Drosophila melanogaster Tsp42Eb, Tetraspanin

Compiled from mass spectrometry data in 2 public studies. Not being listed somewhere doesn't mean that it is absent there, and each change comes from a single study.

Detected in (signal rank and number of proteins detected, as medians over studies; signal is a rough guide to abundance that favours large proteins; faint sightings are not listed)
- midgut  #840 of 2400 (1 study)

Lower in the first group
- P. entomophila infection (6 h) vs uninfected, in dissected guts of adult male Drosophila melanogaster: 1.7x (n=5)
- P. entomophila infection (16 h) vs uninfected, in dissected guts of adult male Drosophila melanogaster: 3.6x (n=5)
- P. entomophila infection (16 h) vs uninfected, in dissected guts of adult female Drosophila melanogaster: 4.7x (n=5)